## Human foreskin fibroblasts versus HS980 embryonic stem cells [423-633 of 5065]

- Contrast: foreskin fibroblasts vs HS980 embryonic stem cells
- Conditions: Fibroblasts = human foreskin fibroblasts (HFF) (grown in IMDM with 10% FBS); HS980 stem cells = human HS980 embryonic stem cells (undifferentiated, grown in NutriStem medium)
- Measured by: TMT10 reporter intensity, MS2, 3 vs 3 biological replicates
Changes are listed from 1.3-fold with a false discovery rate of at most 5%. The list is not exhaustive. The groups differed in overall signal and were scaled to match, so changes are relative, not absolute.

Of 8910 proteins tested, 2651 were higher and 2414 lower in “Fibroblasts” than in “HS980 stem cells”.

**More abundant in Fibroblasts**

| gene | protein id | name | fold change | q |
| --- | --- | --- | --- | --- |
| APPL2 | Q8NEU8 | DCC-interacting protein 13-beta | 4.1-fold | 2e-10 |
| SERPINE2 | P07093 | Glia-derived nexin | 4.1-fold | 2e-10 |
| GBE1 | Q04446 | 1,4-alpha-glucan-branching enzyme | 4.1-fold | 3e-10 |
| DNAJB4 | Q9UDY4 | DnaJ homolog subfamily B member 4 | 4.1-fold | 9e-10 |
| RBMS3 | Q6XE24 | RNA-binding motif, single-stranded-interacting protein 3 | 4.1-fold | 5e-07 |
| CAST | A0A0C4DGB5 | Calpastatin | 4.1-fold | 2e-09 |
| LAMA4 | Q16363 | Laminin subunit alpha-4 | 4.1-fold | 5e-09 |
| UACA | Q9BZF9 | Uveal autoantigen with coiled-coil domains and ankyrin repeats | 4.1-fold | 2e-07 |
| CEP128 | Q6ZU80 | Centrosomal protein of 128 kDa | 4-fold | 1e-08 |
| IFIT5 | Q13325 | Interferon-induced protein with tetratricopeptide repeats 5 | 4-fold | 5e-10 |
| ASPH | Q12797 | Aspartyl/asparaginyl beta-hydroxylase | 4-fold | 2e-10 |
| ARL6IP5 | O75915 | PRA1 family protein 3 | 4-fold | 2e-10 |
| SCD5 | Q86SK9 | Stearoyl-CoA desaturase 5 | 4-fold | 5e-08 |
| GSTT2B/GSTT2 | P0CG30 | Glutathione S-transferase theta-2B | 4-fold | 3e-10 |
| UAP1L1 | Q3KQV9 | UDP-N-acetylhexosamine pyrophosphorylase-like protein 1 | 4-fold | 3e-07 |
| RECK | O95980 | Reversion-inducing cysteine-rich protein with Kazal motifs | 4-fold | 1e-09 |
| RNH1 | P13489 | Ribonuclease inhibitor | 4-fold | 5e-10 |
| PRG4 | Q92954 | Proteoglycan 4 | 4-fold | 3e-08 |
| ITPRID2 | P28290 | Protein ITPRID2 | 4-fold | 6e-07 |
| RAB22A | Q9UL26 | Ras-related protein Rab-22A | 4-fold | 1e-09 |
| ABHD14B | Q96IU4 | Putative protein-lysine deacylase ABHD14B | 3.9-fold | 4e-10 |
| RCN3 | Q96D15 | Reticulocalbin-3 | 3.9-fold | 2e-10 |
| CSPG4 | Q6UVK1 | Chondroitin sulfate proteoglycan 4 | 3.9-fold | 7e-10 |
| IGFBP7 | Q16270 | Insulin-like growth factor-binding protein 7 | 3.9-fold | 5e-09 |
| PDLIM4 | P50479 | PDZ and LIM domain protein 4 | 3.9-fold | 5e-10 |
| FMN2 | Q9NZ56 | Formin-2 | 3.9-fold | 2e-09 |
| TBC1D2 | Q9BYX2 | TBC1 domain family member 2A | 3.9-fold | 6e-10 |
| RAX | Q9Y2V3 | Retinal homeobox protein Rx | 3.9-fold | 2e-08 |
| SIAE | Q9HAT2 | Sialate O-acetylesterase | 3.9-fold | 5e-09 |
| NFIX | Q14938 | Nuclear factor 1 X-type | 3.8-fold | 3e-07 |
| PRKG1 | Q13976 | cGMP-dependent protein kinase 1 | 3.8-fold | 4e-06 |
| WNT5A | P41221 | Protein Wnt-5a | 3.8-fold | 5e-09 |
| TBX3 | O15119 | T-box transcription factor TBX3 | 3.8-fold | 3e-09 |
| AGPAT3 | Q9NRZ7 | 1-acyl-sn-glycerol-3-phosphate acyltransferase gamma | 3.8-fold | 5e-10 |
| FRMD6 | Q96NE9 | FERM domain-containing protein 6 | 3.8-fold | 5e-10 |
| LOXL1 | Q08397 | Lysyl oxidase homolog 1 | 3.8-fold | 6e-09 |
| DCBLD1 | Q8N8Z6 | Discoidin, CUB and LCCL domain-containing protein 1 | 3.8-fold | 5e-08 |
| GSTO1 | P78417 | Glutathione S-transferase omega-1 | 3.8-fold | 7e-07 |
| STX12 | Q86Y82 | Syntaxin-12 | 3.8-fold | 3e-10 |
| MGARP | Q8TDB4 | Protein MGARP | 3.8-fold | 3e-08 |
| STAT6 | P42226 | Signal transducer and activator of transcription 6 | 3.8-fold | 2e-09 |
| LOXL2 | Q9Y4K0 | Lysyl oxidase homolog 2 | 3.8-fold | 5e-10 |
| HERC4 | Q5GLZ8 | Probable E3 ubiquitin-protein ligase HERC4 | 3.8-fold | 3e-10 |
| EHBP1L1 | Q8N3D4 | EH domain-binding protein 1-like protein 1 | 3.8-fold | 1e-09 |
| IGFBP5 | P24593 | Insulin-like growth factor-binding protein 5 | 3.8-fold | 6e-10 |
| IGDCC4 | Q8TDY8 | Immunoglobulin superfamily DCC subclass member 4 | 3.8-fold | 6e-09 |
| IAH1 | Q2TAA2 | Isoamyl acetate-hydrolyzing esterase 1 homolog | 3.7-fold | 8e-10 |
| MATN2 | O00339 | Matrilin-2 | 3.7-fold | 3e-10 |
| SLC35F6 | Q8N357 | Solute carrier family 35 member F6 | 3.7-fold | 5e-07 |
| SLFN11 | Q7Z7L1 | Schlafen family member 11 | 3.7-fold | 3e-08 |
| HSPB1 | P04792 | Heat shock protein beta-1 | 3.7-fold | 3e-10 |
| FLNC | Q14315 | Filamin-C | 3.7-fold | 3e-10 |
| ANXA5 | P08758 | Annexin A5 | 3.7-fold | 8e-10 |
| TRAM2 | Q15035 | Translocating chain-associated membrane protein 2 | 3.7-fold | 2e-09 |
| SYNE1 | Q8NF91 | Nesprin-1 | 3.7-fold | 2e-08 |
| CPQ | Q9Y646 | Carboxypeptidase Q | 3.7-fold | 5e-08 |
| SYNC | Q9H7C4 | Syncoilin | 3.7-fold | 5e-10 |
| DCLK2 | Q8N568 | Serine/threonine-protein kinase DCLK2 | 3.7-fold | 1e-08 |
| TNFRSF11B | O00300 | Tumor necrosis factor receptor superfamily member 11B | 3.7-fold | 4e-06 |
| PTGR3 | Q8N4Q0 | Prostaglandin reductase 3 | 3.7-fold | 4e-08 |
| JUN | P05412 | Transcription factor Jun | 3.7-fold | 2e-09 |
| ABI3BP | Q7Z7G0 | Target of Nesh-SH3 | 3.7-fold | 5e-05 |
| GSTK1 | Q9Y2Q3 | Glutathione S-transferase kappa 1 | 3.7-fold | 7e-10 |
| CAV2 | P51636 | Caveolin-2 | 3.7-fold | 7e-09 |
| EPS8 | Q12929 | Epidermal growth factor receptor kinase substrate 8 | 3.7-fold | 2e-09 |
| TSPAN3 | O60637 | Tetraspanin-3 | 3.7-fold | 5e-09 |
| RILPL1 | Q5EBL4 | RILP-like protein 1 | 3.7-fold | 1e-06 |
| TWF1 | Q12792 | Twinfilin-1 | 3.7-fold | 3e-10 |
| S100A16 | Q96FQ6 | Protein S100-A16 | 3.7-fold | 4e-10 |
| CTSZ | Q9UBR2 | Cathepsin Z | 3.6-fold | 1e-09 |
| SERPINB6 | P35237 | Serpin B6 | 3.6-fold | 3e-10 |
| ENDOD1 | O94919 | Endonuclease domain-containing 1 protein | 3.6-fold | 1e-09 |
| PCDHGB5 | Q9Y5G0 | Protocadherin gamma-B5 | 3.6-fold | 2e-08 |
| PXDC1 | Q5TGL8 | PX domain-containing protein 1 | 3.6-fold | 9e-08 |
| GLRX | P35754 | Glutaredoxin-1 | 3.6-fold | 4e-07 |
| IGFBP4 | P22692 | Insulin-like growth factor-binding protein 4 | 3.6-fold | 2e-09 |
| PARP10 | Q53GL7 | Protein mono-ADP-ribosyltransferase PARP10 | 3.6-fold | 2e-07 |
| ITGA4 | P13612 | Integrin alpha-4 | 3.6-fold | 9e-09 |
| LMOD1 | P29536 | Leiomodin-1 | 3.6-fold | 1e-09 |
| GANC | Q8TET4 | Neutral alpha-glucosidase C | 3.6-fold | 3e-07 |
| IFIT3 | O14879 | Interferon-induced protein with tetratricopeptide repeats 3 | 3.6-fold | 5e-10 |
| RAC2 | P15153 | Ras-related C3 botulinum toxin substrate 2 | 3.6-fold | 5e-08 |
| PAPSS2 | O95340 | Bifunctional 3'-phosphoadenosine 5'-phosphosulfate synthase 2 | 3.6-fold | 3e-10 |
| COL4A5 | P29400 | Collagen alpha-5(IV) chain | 3.6-fold | 8e-09 |
| MFSD12 | Q6NUT3 | Major facilitator superfamily domain-containing protein 12 | 3.6-fold | 1e-06 |
| MT1X | P80297 | Metallothionein-1X | 3.6-fold | 5e-10 |
| SERPINB7 | O75635 | Serpin B7 | 3.6-fold | 6e-09 |
| SMPD1 | P17405 | Sphingomyelin phosphodiesterase | 3.6-fold | 9e-09 |
| PLAUR | Q03405 | Urokinase plasminogen activator surface receptor | 3.6-fold | 9e-10 |
| PLOD2 | O00469 | Procollagen-lysine,2-oxoglutarate 5-dioxygenase 2 | 3.6-fold | 7e-10 |
| ENTPD5 | O75356 | Nucleoside diphosphate phosphatase ENTPD5 | 3.5-fold | 4e-06 |
| HCFC2 | Q9Y5Z7 | Host cell factor 2 | 3.5-fold | 8e-08 |
| LOX | P28300 | Protein-lysine 6-oxidase | 3.5-fold | 1e-09 |
| ALCAM | Q13740 | CD166 antigen | 3.5-fold | 4e-10 |
| SOAT1 | P35610 | Sterol O-acyltransferase 1 | 3.5-fold | 4e-08 |
| FKBP7 | Q9Y680 | Peptidyl-prolyl cis-trans isomerase FKBP7 | 3.5-fold | 5e-10 |
| FLRT2 | O43155 | Leucine-rich repeat transmembrane protein FLRT2 | 3.5-fold | 5e-08 |
| TPM1 | H0YNC7 |  | 3.5-fold | 1e-09 |
| ANTXR1 | Q9H6X2 | Anthrax toxin receptor 1 | 3.5-fold | 3e-09 |
| SLIT2 | O94813 | Slit homolog 2 protein | 3.5-fold | 7e-08 |
| ERGIC1 | Q969X5 | Endoplasmic reticulum-Golgi intermediate compartment protein 1 | 3.5-fold | 4e-10 |
| CBX8 | Q9HC52 | Chromobox protein homolog 8 | 3.5-fold | 2e-08 |
| SGCE | A0A2R8Y7Q5 | Epsilon-sarcoglycan | 3.5-fold | 2e-07 |
| GLB1L | Q6UWU2 | Beta-galactosidase-1-like protein | 3.5-fold | 1e-06 |
| TYMP | P19971 | Thymidine phosphorylase | 3.5-fold | 8e-07 |
| COL5A2 | P05997 | Collagen alpha-2(V) chain | 3.5-fold | 4e-10 |

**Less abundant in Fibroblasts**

| symbol | accession | description | fold change | q |
| --- | --- | --- | --- | --- |
| CDC26 | Q8NHZ8 | Anaphase-promoting complex subunit CDC26 | 2.5-fold | 1e-07 |
| RANBP10 | Q6VN20 | Ran-binding protein 10 | 2.5-fold | 4e-07 |
| PCLAF | Q15004 | PCNA-associated factor | 2.5-fold | 2e-06 |
| MCM4 | P33991 | DNA replication licensing factor MCM4 | 2.5-fold | 2e-09 |
| CDCA7L | Q96GN5 | Cell division cycle-associated 7-like protein | 2.5-fold | 2e-08 |
| TTK | P33981 | Dual specificity protein kinase TTK | 2.5-fold | 5e-09 |
| SEMA4D | Q92854 | Semaphorin-4D | 2.5-fold | 7e-08 |
| NUP210 | Q8TEM1 | Nuclear pore membrane glycoprotein 210 | 2.5-fold | 2e-09 |
| ZNF320 | A2RRD8 | Zinc finger protein 320 | 2.5-fold | 6e-06 |
| CYCS | P99999 | Cytochrome c | 2.5-fold | 4e-08 |
| BST2 | Q10589 | Bone marrow stromal antigen 2 | 2.5-fold | 5e-07 |
| WNK3 | Q9BYP7 | Serine/threonine-protein kinase WNK3 | 2.5-fold | 4e-09 |
| MORF4L2 | Q15014 | Mortality factor 4-like protein 2 | 2.5-fold | 4e-09 |
| ZBTB9 | Q96C00 | Zinc finger and BTB domain-containing protein 9 | 2.5-fold | 2e-06 |
| LSR | Q86X29 | Lipolysis-stimulated lipoprotein receptor | 2.5-fold | 2e-09 |
| ESRP2 | Q9H6T0 | Epithelial splicing regulatory protein 2 | 2.5-fold | 2e-09 |
| UBE2S | Q16763 | Ubiquitin-conjugating enzyme E2 S | 2.4-fold | 6e-09 |
| MDK | P21741 | Midkine | 2.4-fold | 7e-08 |
| GPRASP2 | Q96D09 | G-protein coupled receptor-associated sorting protein 2 | 2.4-fold | 8e-09 |
| ZNF738 | Q8NE65 | Zinc finger protein 738 | 2.4-fold | 5e-05 |
| OIP5 | O43482 | Protein Mis18-beta | 2.4-fold | 2e-07 |
| ERBB2 | P04626 | Receptor tyrosine-protein kinase erbB-2 | 2.4-fold | 3e-08 |
| PRIM2 | P49643 | DNA primase large subunit | 2.4-fold | 5e-09 |
| CKMT1A | P12532 | Creatine kinase U-type, mitochondrial | 2.4-fold | 2e-09 |
| PIN4 | Q9Y237 | Peptidyl-prolyl cis-trans isomerase NIMA-interacting 4 | 2.4-fold | 1e-06 |
| PRXL2A | Q9BRX8 | Peroxiredoxin-like 2A | 2.4-fold | 4e-07 |
| PLS1 | Q14651 | Plastin-1 | 2.4-fold | 2e-08 |
| LAMA5 | O15230 | Laminin subunit alpha-5 | 2.4-fold | 4e-09 |
| SAAL1 | Q96ER3 | Protein SAAL1 | 2.4-fold | 1e-08 |
| SQLE | Q14534 | Squalene monooxygenase | 2.4-fold | 2e-08 |
| PWWP2A | Q96N64 | PWWP domain-containing protein 2A | 2.4-fold | 6e-09 |
| CHRNA5 | P30532 | Neuronal acetylcholine receptor subunit alpha-5 | 2.4-fold | 0.0008 |
| PINX1 | Q96BK5 | PIN2/TERF1-interacting telomerase inhibitor 1 | 2.4-fold | 2e-08 |
| WDHD1 | O75717 | WD repeat and HMG-box DNA-binding protein 1 | 2.4-fold | 2e-09 |
| PRIM1 | P49642 | DNA primase small subunit | 2.4-fold | 1e-08 |
| CKS1B | P61024 | Cyclin-dependent kinases regulatory subunit 1 | 2.4-fold | 5e-09 |
| CCNA2 | P20248 | Cyclin-A2 | 2.4-fold | 1e-08 |
| NOLC1 | Q14978 | Nucleolar and coiled-body phosphoprotein 1 | 2.4-fold | 1e-08 |
| HAPLN3 | Q96S86 | Hyaluronan and proteoglycan link protein 3 | 2.4-fold | 3e-05 |
| DDX11 | Q96FC9 | ATP-dependent DNA helicase DDX11 | 2.4-fold | 1e-08 |
| CDC25A | P30304 | M-phase inducer phosphatase 1 | 2.4-fold | 9e-05 |
| KLHL4 | Q9C0H6 | Kelch-like protein 4 | 2.4-fold | 2e-07 |
| KNOP1 | Q1ED39 | Lysine-rich nucleolar protein 1 | 2.4-fold | 3e-09 |
| SORBS1 | Q9BX66 | Sorbin and SH3 domain-containing protein 1 | 2.4-fold | 2e-08 |
| ATP5MJ | P56378 | ATP synthase F(0) complex subunit j, mitochondrial | 2.4-fold | 8e-07 |
| SEPHS1 | P49903 | Selenide, water dikinase 1 | 2.4-fold | 3e-09 |
| SERINC5 | Q86VE9 | Serine incorporator 5 | 2.4-fold | 1e-07 |
| ERCC6L | Q2NKX8 | DNA excision repair protein ERCC-6-like | 2.4-fold | 3e-09 |
| TMEM97 | Q5BJF2 | Sigma intracellular receptor 2 | 2.4-fold | 2e-07 |
| AZGP1 | P25311 | Zinc-alpha-2-glycoprotein | 2.4-fold | 2e-08 |
| PIM2 | Q9P1W9 | Serine/threonine-protein kinase pim-2 | 2.4-fold | 2e-08 |
| VAV1 | P15498 | Proto-oncogene vav | 2.4-fold | 0.002 |
| MCM2 | P49736 | DNA replication licensing factor MCM2 | 2.4-fold | 3e-09 |
| CLDN10 | P78369 | Claudin-10 | 2.4-fold | 8e-07 |
| MIS18A | Q9NYP9 | Protein Mis18-alpha | 2.4-fold | 5e-09 |
| MDN1 | Q9NU22 | Midasin | 2.4-fold | 3e-09 |
| TCF3 | P15923 | Transcription factor E2-alpha | 2.4-fold | 1e-08 |
| RBM46 | Q8TBY0 | Probable RNA-binding protein 46 | 2.3-fold | 2e-06 |
| PPIL3 | Q9H2H8 | Peptidyl-prolyl cis-trans isomerase-like 3 | 2.3-fold | 6e-09 |
| SLC25A21 | Q9BQT8 | Mitochondrial 2-oxodicarboxylate carrier | 2.3-fold | 2e-06 |
| FANCI | Q9NVI1 | Fanconi anemia group I protein | 2.3-fold | 3e-09 |
| GCA | P28676 | Grancalcin | 2.3-fold | 3e-09 |
| UCK1 | Q9HA47 | Uridine-cytidine kinase 1 | 2.3-fold | 8e-07 |
| KIF21A | Q7Z4S6 | Kinesin-like protein KIF21A | 2.3-fold | 3e-09 |
| FAM124A | Q86V42 | Protein FAM124A | 2.3-fold | 1e-07 |
| MMAB | Q96EY8 | Corrinoid adenosyltransferase MMAB | 2.3-fold | 8e-08 |
| FAM222B | Q8WU58 | Protein FAM222B | 2.3-fold | 2e-08 |
| NFATC2IP | Q8NCF5 | NFATC2-interacting protein | 2.3-fold | 2e-07 |
| PTBP2 | Q9UKA9 | Polypyrimidine tract-binding protein 2 | 2.3-fold | 5e-09 |
| SLC16A1 | P53985 | Monocarboxylate transporter 1 | 2.3-fold | 2e-07 |
| MRPL30 | Q8TCC3 | Large ribosomal subunit protein uL30m | 2.3-fold | 5e-07 |
| ZNF775 | Q96BV0 | Zinc finger protein 775 | 2.3-fold | 0.0006 |
| PHC1 | P78364 | Polyhomeotic-like protein 1 | 2.3-fold | 2e-08 |
| POLA1 | P09884 | DNA polymerase alpha catalytic subunit | 2.3-fold | 5e-09 |
| MAD2L2 | Q9UI95 | Mitotic spindle assembly checkpoint protein MAD2B | 2.3-fold | 6e-09 |
| GPT2 | Q8TD30 | Alanine aminotransferase 2 | 2.3-fold | 3e-09 |
| PICK1 | Q9NRD5 | PRKCA-binding protein | 2.3-fold | 2e-08 |
| CLU | P10909 | Clusterin | 2.3-fold | 6e-09 |
| STAG2 | Q8N3U4 | Cohesin subunit SA-2 | 2.3-fold | 1e-08 |
| CHAF1A | Q13111 | Chromatin assembly factor 1 subunit A | 2.3-fold | 8e-09 |
| TCL1A | P56279 | T-cell leukemia/lymphoma protein 1A | 2.3-fold | 4e-06 |
| MAPKAPK5 | Q8IW41 | MAP kinase-activated protein kinase 5 | 2.3-fold | 2e-06 |
| MSH2 | P43246 | DNA mismatch repair protein Msh2 | 2.3-fold | 4e-09 |
| RTKN2 | Q8IZC4 | Rhotekin-2 | 2.3-fold | 1e-07 |
| ZBTB33 | Q86T24 | Transcriptional regulator Kaiso | 2.3-fold | 2e-06 |
| KIF4A | O95239 | Chromosome-associated kinesin KIF4A | 2.3-fold | 4e-09 |
| ARG2 | P78540 | Arginase-2, mitochondrial | 2.3-fold | 4e-09 |
| SCML2 | Q9UQR0 | Sex comb on midleg-like protein 2 | 2.3-fold | 6e-09 |
| TERF1 | P54274 | Telomeric repeat-binding factor 1 | 2.3-fold | 9e-08 |
| RPAIN | Q86UA6 | RPA-interacting protein | 2.3-fold | 9e-08 |
| KIF11 | P52732 | Kinesin-like protein KIF11 | 2.3-fold | 1e-08 |
| FHIP1A | Q05DH4 | FHF complex subunit HOOK-interacting protein 1A | 2.3-fold | 1e-07 |
| SLC29A1 | Q99808 | Equilibrative nucleoside transporter 1 | 2.3-fold | 3e-08 |
| ABCB7 | O75027 | Iron-sulfur clusters transporter ABCB7, mitochondrial | 2.3-fold | 2e-08 |
| SLC3A2 | P08195 | Amino acid transporter heavy chain SLC3A2 | 2.3-fold | 3e-08 |
| H1-3 | P16402 | Histone H1.3 | 2.3-fold | 3e-08 |
| STIL | Q15468 | SCL-interrupting locus protein | 2.3-fold | 1e-05 |
| SEMA4C | Q9C0C4 | Semaphorin-4C | 2.3-fold | 6e-08 |
| SORL1 | Q92673 | Sortilin-related receptor | 2.3-fold | 4e-09 |
| UTF1 | Q5T230 | Undifferentiated embryonic cell transcription factor 1 | 2.3-fold | 2e-08 |
| CYP4F22 | Q6NT55 | Ultra-long-chain fatty acid omega-hydroxylase | 2.3-fold | 1e-06 |
| AMT | P48728 | Aminomethyltransferase, mitochondrial | 2.3-fold | 2e-08 |
| SLC38A5 | Q8WUX1 | Sodium-coupled neutral amino acid transporter 5 | 2.3-fold | 4e-07 |
| TYRO3 | Q06418 | Tyrosine-protein kinase receptor TYRO3 | 2.3-fold | 2e-07 |
| PIPOX | Q9P0Z9 | Peroxisomal sarcosine oxidase | 2.2-fold | 2e-08 |